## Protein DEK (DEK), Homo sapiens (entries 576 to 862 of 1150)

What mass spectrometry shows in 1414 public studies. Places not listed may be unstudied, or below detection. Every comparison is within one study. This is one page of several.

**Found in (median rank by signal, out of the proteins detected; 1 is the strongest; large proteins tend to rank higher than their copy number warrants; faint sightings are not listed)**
• dental pulp stem cells | rank 1100 of 4400 (1 study)
• craniopharyngioma | rank 1000 of 3600 (1 study)
• thyroid gland | rank 1100 of 4100 (2 studies, 1000 to 1200)
• placenta | rank 780 of 2100 (2 studies, 710 to 860)
• pancreatic duct-like organoids | rank 1200 of 5200 (2 studies, 980 to 1500)
• transplanted colon organoids | rank 1200 of 4700 (1 study)
• aortic endothelial cells | rank 1400 of 6100 (2 studies, 1300 to 1500)
• HCCLM3 cells | rank 1300 of 5800 (1 study)
• intestinal epithelial cell monolayers | rank 1300 of 5500 (1 study)
• pancreatic neuroendocrine neoplasm | rank 1500 of 7000 (1 study)
• Huh-7 Lunet cells | rank 920 of 2700 (1 study)
• mesenchymal stem cells | rank 1200 of 4800 (4 studies, 930 to 2000)
• gastric tumor tissue immune cells | rank 710 of 1600 (1 study)
• trophoblast stem cells | rank 1300 of 5200 (2 studies, 1100 to 1400)
• PANC-1 and stellate cell co-culture | rank 830 of 2200 (1 study)
• colon | rank 1200 of 4300 (8 studies, middle half 920 to 1400)
• ECRF24 cells | rank 1000 of 3300 (1 study)
• metastatic tumor | rank 810 of 2100 (1 study)
• 2102Ep cells | rank 1000 of 3200 (1 study)
• cardiac fibroblasts | rank 1000 of 3200 (2 studies, 480 to 1500)
• bone marrow mesenchymal progenitor cells | rank 1000 of 3500 (1 study)
• cardiac endothelial cells | rank 1600 of 8400 (1 study)
• prostate tumor orthograft (Homo sapiens with Mus musculus) | rank 980 of 3000 (1 study)
• bone marrow mesenchymal stem cells | rank 1400 of 5500 (2 studies, 1000 to 1700)
• jejunal enterocytes | rank 1400 of 6200 (1 study)
• coronary artery endothelial cells | rank 1300 of 4700 (3 studies, 1200 to 1700)
• renal proximal tubular epithelial cells (Homo sapiens with BK polyomavirus) | rank 1600 of 7500 (1 study)
• MUTZ-3 cells | rank 1200 of 4200 (1 study)
• internal thoracic artery endothelial cells | rank 1000 of 3000 (1 study)
• renal proximal tubular epithelial cells | rank 1600 of 7500 (1 study)
• iPSC-derived astrocytes | rank 1500 of 6800 (4 studies, 990 to 3500)
• NCI-H838 cells | rank 1000 of 3100 (1 study)
• HCC1937 cells | rank 1200 of 4100 (1 study)
• LN-229 cells | rank 1000 of 2900 (1 study)
• microglia | rank 1600 of 7200 (1 study)
• K029A cells | rank 1500 of 6600 (1 study)
• HMEC-1 cells | rank 1100 of 3300 (1 study)
• honeycomb cyst airway | rank 1100 of 3500 (1 study)
• iPSC-derived neural stem cells | rank 730 of 1500 (1 study)
• PC-3 and PC-3M cells | rank 970 of 2600 (1 study)
• UPMD2 cells | rank 1100 of 3200 (1 study)
• colorectal tumor | rank 1200 of 4000 (5 studies, 520 to 1900)
• esophagus | rank 1300 of 4600 (4 studies, 730 to 2400)
• epidermis of skin equivalent | rank 1200 of 3700 (1 study)
• valve interstitial cells | rank 1700 of 7600 (1 study)
• urinary bladder | rank 1300 of 4600 (1 study)
• lung | rank 1100 of 3400 (9 studies, middle half 950 to 1300)
• iPSC-derived neural stem cells (Homo sapiens with Dengue virus) | rank 760 of 1500 (1 study)
• iPSC-derived midbrain dopaminergic neurons | rank 1600 of 6800 (2 studies, 790 to 2400)
• cardiac microtissue | rank 1100 of 3300 (1 study)
• tear fluid | rank 1100 of 3200 (2 studies, 380 to 1900)
• trophectoderm stem cells | rank 1100 of 3000 (1 study)
• dermal lymphatic endothelial cells | rank 1400 of 4600 (1 study)
• Huh7 cells (Homo sapiens with Dengue virus) | rank 850 of 1800 (1 study)
• glioblastoma tumor | rank 1100 of 3100 (1 study)
• keratinocytes | rank 1300 of 4100 (6 studies, 760 to 1400)
• blood outgrowth endothelial cells | rank 1800 of 8300 (1 study)
• astrocytes | rank 1300 of 4000 (3 studies, 380 to 1600)
• H4 cells | rank 1400 of 5100 (1 study)
• nasal mucosa | rank 1300 of 4000 (1 study)
• pancreatic tumor epithelium | rank 1200 of 3200 (1 study)
• NLF cells | rank 1200 of 3600 (1 study)
• iPSC-derived endothelial cells | rank 1700 of 6700 (1 study)
• differentiated neural progenitor cells | rank 1600 of 5900 (1 study)
• NBL-S cells | rank 1300 of 3900 (1 study)
• skin | rank 1200 of 3400 (10 studies, middle half 1000 to 1400)
• prostate | rank 1400 of 4700 (2 studies, 1400 to 1500)
• ACH-3P cells | rank 1100 of 2600 (1 study)
• foreskin fibroblasts | rank 1100 of 3000 (3 studies, 780 to 1700)
• A549-ACE2 cells (Homo sapiens with Severe acute respiratory syndrome-related coronavirus) | rank 1600 of 5700 (1 study)
• HEK293T cells (Homo sapiens with Severe acute respiratory syndrome coronavirus 2) | rank 1500 of 5200 (1 study)
• jejunal mucosa | rank 1700 of 6400 (1 study)
• cultured breast cell line | rank 1800 of 6900 (1 study)
• sonicate fluid | rank 1100 of 2700 (1 study)
• maternal-fetal contact region | rank 750 of 1200 (1 study)
• C-33 A cells | rank 800 of 1400 (1 study)
• pancreatic ductal adenocarcinoma cells | rank 830 of 1400 (1 study)
• C3A cells | rank 1300 of 3400 (1 study)
• iPSC-derived macrophages | rank 1500 of 4500 (4 studies, 1100 to 2100)
• urothelial cells (Homo sapiens with BK polyomavirus) | rank 1900 of 7500 (1 study)
• UPMM2 cells | rank 1200 of 3000 (1 study)
• hepatic stellate cells | rank 1800 of 6400 (1 study)
• breast | rank 1500 of 4200 (4 studies, 650 to 2300)
• skin-derived mast cells | rank 1400 of 4100 (1 study)
• anus | rank 1100 of 2600 (1 study)
• adrenal gland | rank 1800 of 6300 (3 studies, 360 to 1900)
• urothelial cells | rank 2000 of 7500 (1 study)
• endometrial organoids | rank 740 of 1100 (1 study)
• lung microvascular endothelial cells | rank 1500 of 4600 (1 study)
• granulosa cells | rank 1500 of 4600 (2 studies, 1300 to 1800)
• Purkinje cells | rank 1300 of 3400 (1 study)
• kidney tubulointerstitium | rank 1900 of 6800 (1 study)
• embryo | rank 800 of 1200 (1 study)
• NCI-H1650 cells | rank 1300 of 3300 (1 study)
• placental villi (Homo sapiens with Zika virus) | rank 1300 of 3200 (1 study)
• blood serum | rank 850 of 1300 (1 study)
• 786-O cells | rank 1000 of 1900 (2 studies, 900 to 1200)
• cortical neurons | rank 1100 of 2200 (1 study)
• heart left ventricle | rank 2000 of 6800 (2 studies, 1900 to 2100)
• CHP-212 cells | rank 1000 of 1900 (1 study)
• fibroblastic foci | rank 1200 of 2700 (1 study)
• bone marrow mesenchymal stromal cells | rank 1700 of 4800 (2 studies, 1600 to 1800)
• kidney cortex | rank 1500 of 3600 (2 studies, 260 to 2700)
• ascending colon | rank 1200 of 2300 (1 study)
• prostate tumor xenograft | rank 950 of 1500 (1 study)
• kidney | rank 1500 of 3900 (5 studies, 900 to 2300)
• placental villi | rank 1400 of 3200 (1 study)
• kidney tubules | rank 1800 of 5000 (1 study)
• brain | rank 1700 of 4900 (4 studies, 1400 to 2400)
• RMG-1 cells | rank 1300 of 2500 (1 study)
• Huh7 cells (Homo sapiens with Zika virus) | rank 1100 of 1800 (1 study)
• tumor interstitial fluid | rank 1200 of 2200 (1 study)
• olfactory bulb | rank 1500 of 3300 (1 study)
• testis | rank 1900 of 5700 (1 study)
• heart | rank 1600 of 4200 (3 studies, 1100 to 2500)
• skeletal muscle | rank 1600 of 4200 (5 studies, 1300 to 2400)
• anterior lens capsule | rank 1900 of 5500 (1 study)
• colon submucosa/wall | rank 1400 of 3000 (1 study)
• colon goblet cells | rank 2100 of 6800 (1 study)
• mitral valve | rank 1400 of 3000 (1 study)
• Patu-T cells | rank 1400 of 2800 (1 study)
• HFF-1 cells (Homo sapiens with Monkeypox virus) | rank 1400 of 3000 (1 study)
• pancreatic stroma | rank 1900 of 5300 (1 study)
• dentate gyrus | rank 1800 of 4900 (1 study)
• NCI-H929 cells | rank 2400 of 8500 (1 study)
• esophageal epithelium | rank 1300 of 2500 (1 study)
• thyroid | rank 1200 of 2200 (1 study)
• cardiac organoids | rank 1900 of 5200 (2 studies, 830 to 3000)
• Huh7 cells (Homo sapiens with Poliovirus) | rank 1100 of 1800 (1 study)
• cytotrophoblast progenitor cells | rank 1400 of 2900 (1 study)
• bone marrow stromal stem cells | rank 1600 of 3700 (1 study)
• epithelial cells | rank 1400 of 2900 (1 study)
• pancreatic ductal adenocarcinoma xenograft (Homo sapiens with Mus musculus) | rank 1400 of 2800 (1 study)
• small airway | rank 1400 of 2600 (1 study)
• pancreas | rank 1600 of 3600 (6 studies, 580 to 1800)
• distal colon | rank 1100 of 1600 (1 study)
• hepatocytes | rank 1800 of 4500 (5 studies, 1500 to 2000)
• rectal cancer | rank 1700 of 4000 (1 study)
• SCaBER cells | rank 2000 of 5400 (1 study)
• skeletal muscle fibers | rank 1500 of 3200 (1 study)
• proximal colon | rank 1100 of 1600 (1 study)
• colon mucosa | rank 1700 of 3700 (4 studies, 1000 to 2100)
• skin organoid epidermis | rank 2400 of 7100 (1 study)
• SUIT-2.028 cells | rank 1200 of 1700 (1 study)
• paraganglioma | rank 1700 of 3500 (1 study)
• uterine fluid | rank 1400 of 2400 (1 study)
• myospheres | rank 1400 of 2500 (1 study)
• ABC-1 cells | rank 1600 of 3300 (1 study)
• HepaRG cells | rank 1300 of 2200 (1 study)
• dermis | rank 1400 of 2500 (2 studies, 1100 to 1800)
• myocardium | rank 2200 of 6000 (1 study)
• liver spheroids | rank 2200 of 5900 (1 study)
• carotid atherosclerotic plaque | rank 2000 of 4400 (1 study)
• primary hepatocytes | rank 2200 of 5400 (2 studies, 1400 to 3000)
• RERF-LC-KJ cells | rank 1700 of 3300 (1 study)
• soleus muscle | rank 1800 of 3600 (1 study)
• organotypic epidermis | rank 2500 of 6700 (1 study)
• frontal cortex | rank 2200 of 5300 (2 studies, 2000 to 2400)
• thoracic aorta | rank 2500 of 6800 (1 study)
• stratum corneum | rank 1800 of 3500 (1 study)
• liver | rank 2100 of 4800 (17 studies, middle half 1400 to 2300)
• myoblasts | rank 1800 of 3400 (1 study)
• sputum | rank 1600 of 2600 (1 study)
• pheochromocytoma cells | rank 1900 of 3600 (1 study)
• exocrine pancreas parenchyma | rank 1500 of 2500 (1 study)
• right atrium | rank 2300 of 5200 (2 studies, 1900 to 2600)
• fibroblasts (Homo sapiens with Murine respirovirus) | rank 2700 of 7300 (1 study)
• myoblasts (Homo sapiens with Zika virus) | rank 1800 of 3300 (1 study)
• prefrontal cortex | rank 2900 of 8500 (1 study)
• macrophages | rank 1900 of 3600 (2 studies)
• retinal pigment epithelium | rank 2700 of 7100 (1 study)
• cerebral cortex | rank 2400 of 5600 (3 studies, 2200 to 3000)
• iris | rank 1700 of 2800 (1 study)
• alveolar type 2 epithelial cells | rank 1600 of 2600 (1 study)
• ReN-derived astrocytes | rank 1600 of 2300 (1 study)
• Tig120 fibroblasts | rank 1900 of 3500 (1 study)
• nasal epithelium ALI culture | rank 2200 of 4300 (1 study)
• occipital cortex | rank 2100 of 3800 (1 study)
• skeletal muscle myotubes | rank 2000 of 3400 (2 studies, 1900 to 2000)
• nasal epithelium ALI culture (Homo sapiens with Severe acute respiratory syndrome coronavirus 2) | rank 2300 of 4300 (1 study)
• germinal vesicle oocytes | rank 2700 of 6000 (1 study)
• brainstem | rank 2200 of 4000 (1 study)
• coronary artery smooth muscle cells | rank 2100 of 3600 (2 studies, 2000 to 2200)
• induced hepatocytes | rank 2700 of 5900 (1 study)
• epithelium overlying fibroblastic foci | rank 1800 of 2500 (1 study)
• SGBS preadipocytes | rank 1800 of 2600 (1 study)
• brown adipocytes | rank 2000 of 3100 (1 study)
• occipital artery | rank 2300 of 4200 (1 study)
• left ventricle | rank 2500 of 5000 (5 studies, 1700 to 3700)
• QH cells | rank 2100 of 3500 (1 study)
• middle temporal gyrus | rank 2100 of 3200 (1 study)
• sensorimotor cortex | rank 2100 of 3200 (1 study)
• hippocampal graft (Homo sapiens with Mus musculus) | rank 3200 of 7600 (1 study)
• left ventricle myocardium | rank 2000 of 2800 (1 study)
• bronchoalveolar lavage fluid | rank 2200 of 3300 (2 studies, 1100 to 3200)
• HFF cells infected with parasites (Toxoplasma gondii with Homo sapiens) | rank 2400 of 4000 (1 study)
• bronchial epithelial cells | rank 2300 of 3600 (2 studies, 1000 to 3500)
• left atrium | rank 2800 of 5300 (1 study)
• entorhinal cortex | rank 2600 of 4800 (1 study)
• SCC61 cells | rank 2300 of 3300 (1 study)
• right atrial appendage | rank 2500 of 3900 (1 study)
• perirhinal cortex | rank 2900 of 4900 (1 study)
• white matter | rank 2500 of 3600 (3 studies, 1300 to 2500)
• interventricular septum | rank 3200 of 5400 (1 study)
• hippocampus | rank 2900 of 4200 (1 study)
• bronchial epithelial cells (Homo sapiens with Severe acute respiratory syndrome-related coronavirus) | rank 3300 of 5400 (1 study)
• cultured adipocytes | rank 3600 of 6000 (1 study)
• temporal cortex | rank 3400 of 5300 (1 study)
• bronchial epithelial cells (Homo sapiens with Severe acute respiratory syndrome coronavirus 2) | rank 3600 of 5400 (1 study)
• blastocyst | rank 4000 of 5800 (1 study)

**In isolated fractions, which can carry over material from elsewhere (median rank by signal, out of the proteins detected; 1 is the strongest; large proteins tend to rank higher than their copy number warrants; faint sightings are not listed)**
• BEAS-2B cells, nucleus | rank 32 of 3600 (1 study)
• RPE1 cells, DNA-protein cross-links | rank 31 of 2200 (1 study)
• HAP1 cells, nucleus | rank 43 of 2400 (1 study)
• REH cells, nucleus | rank 37 of 1400 (1 study)
• HEK293 cells, chromatin | rank 75 of 4500 (1 study)
• HEK293 cells, nucleus | rank 49 of 1200 (1 study)
• HL-60 cells, nucleus | rank 65 of 1900 (1 study)
• HEK293 cells, nucleoplasm | rank 110 of 3700 (2 studies, 69 to 140)
• KU812 cells, RNA-binding proteome | rank 67 of 1400 (1 study)
• Jurkat cells, nucleus | rank 87 of 1900 (1 study)
• KBM-7 cells, chromatin | rank 120 of 3200 (1 study)
• HEK293 cells, Sarkosyl-soluble fraction | rank 140 of 3300 (1 study)
• SU-DHL-5 cells, chromatin | rank 150 of 3400 (1 study)
• fibroblasts, nucleus | rank 220 of 6600 (1 study)
• fibroblasts, nucleus (Homo sapiens with Murine respirovirus) | rank 230 of 6600 (1 study)
• MDA-MB-231 cells, nucleus | rank 190 of 4600 (1 study)
• MDA-MB-231 cells, mitochondria | rank 140 of 2100 (1 study)
• U2OS cells, SDS-insoluble fraction | rank 100 of 1000 (1 study)
• HEK293F cells, nucleus | rank 250 of 5100 (1 study)
• Huh7 cells, nucleus | rank 240 of 4200 (1 study)
• naive pluripotent stem cells, chromatin | rank 280 of 5600 (1 study)
• BLaER1 cells, chromatin | rank 320 of 4800 (1 study)
• T47D cells, mitochondria | rank 210 of 2100 (1 study)
• MIA PaCa-2 cells, membranes | rank 240 of 2300 (1 study)
• kidney organoids, cellular fraction | rank 320 of 4100 (1 study)
• pancreatic cancer cell lines, nucleus | rank 260 of 2800 (1 study)
• K562 cells, NP-40-soluble fraction | rank 460 of 5400 (1 study)
• U2OS cells, nucleus | rank 320 of 2300 (2 studies, 240 to 400)
• glioblastoma cells, mitochondria-associated membranes | rank 580 of 7500 (1 study)
• A549 cells, nucleus | rank 260 of 1500 (1 study)
• HCT116 cells, nucleus | rank 400 of 3500 (3 studies, 110 to 680)
• IMR-90 cells, soluble fraction | rank 580 of 7100 (1 study)
• HEK293 cells, extracellular vesicles | rank 200 of 770 (1 study)
• kidney organoids, extracellular matrix | rank 430 of 3500 (1 study)
• U2OS cells, microtubule-enriched residue | rank 390 of 2800 (1 study)
• T-47D cells, extracellular vesicles | rank 200 of 690 (1 study)
• MCF7 cells, extracellular vesicles | rank 400 of 2600 (1 study)
• HEK293F cells, cytoplasm | rank 590 of 5700 (1 study)
• HEK293T cells, microsomes | rank 630 of 6400 (1 study)
• IMR-90 cells, insoluble fraction | rank 680 of 7300 (1 study)
• HCT116 cells, nucleoli | rank 250 of 970 (1 study)
• coronary artery endothelial cells, nucleus | rank 280 of 1200 (1 study)
• breast cancer bone metastatic cells, Dact1 condensates | rank 270 of 1100 (1 study)
• MDS-L cells, nucleus | rank 410 of 2400 (1 study)
• HEK293 cells, exported nanoparticle-condensate complexes | rank 420 of 2500 (1 study)
• NCI-H2081 cells, culture medium | rank 320 of 1400 (1 study)
• NCI-H358 tumoroids, extracellular matrix extract | rank 420 of 2500 (1 study)
• HEK293 cells, cytosol | rank 500 of 3500 (1 study)
• pancreatic ductal adenocarcinoma cells, secretome | rank 480 of 3100 (1 study)
• MCF7 cells, nucleus | rank 270 of 980 (1 study)
• metastatic melanoma tissue, extracellular vesicles | rank 680 of 6000 (1 study)
• colorectal cancer cell lines, culture medium | rank 570 of 4100 (1 study)
• MCF-12F cells, mitochondria | rank 420 of 2100 (1 study)
• NCI-H358 cells in decellularized lung scaffold, extracellular matrix extract (Homo sapiens with Rattus norvegicus) | rank 520 of 3000 (1 study)
• SiHa cells, cytoplasm | rank 450 of 2200 (1 study)
• OMM2.5 cells, extracellular vesicles | rank 400 of 1600 (1 study)
• virions (Zaire ebolavirus with Homo sapiens) | rank 580 of 3300 (1 study)
• fetal cortex cerebroids, cellular CHAPS-soluble fraction | rank 530 of 2700 (1 study)
• HEK293 cells, soluble fraction | rank 670 of 4300 (1 study)
• pancreatic cancer cell lines, cell surface | rank 610 of 3600 (1 study)
• HCC4018 cells, culture medium | rank 410 of 1500 (1 study)
• RPE1 cells, chromatin | rank 730 of 4600 (1 study)
• pancreatic cancer cell lines, culture medium | rank 700 of 4100 (1 study)
• U2OS cells, chromatin | rank 650 of 3600 (2 studies, 340 to 960)
• engineered vascular tissue, ECM-enriched extract (guanidine) | rank 980 of 7800 (1 study)
• pancreatic cancer stem cells, culture medium | rank 410 of 1400 (1 study)
• kidney tubulointerstitium, extracellular matrix-enriched fraction | rank 440 of 1500 (1 study)
• HEK293 cells, mitochondria | rank 940 of 7000 (2 studies, 340 to 1500)
• iPSC-derived cortical neurons, insoluble fraction | rank 650 of 3200 (1 study)
• AC16 cells, extracellular vesicles | rank 540 of 2000 (1 study)
• 16HBE14o- cells, microvesicles | rank 740 of 3800 (1 study)
• lung cancer cell lines, culture medium | rank 800 of 4100 (1 study)
• Jurkat cells, extracellular vesicles | rank 770 of 3600 (1 study)
• engineered vascular tissue, soluble extract | rank 1200 of 8100 (1 study)
• foreskin fibroblasts, cytoplasm | rank 1100 of 5900 (1 study)
• T128 cells, cell surface | rank 730 of 2800 (1 study)
• NCCIT cells, membranes | rank 810 of 3400 (1 study)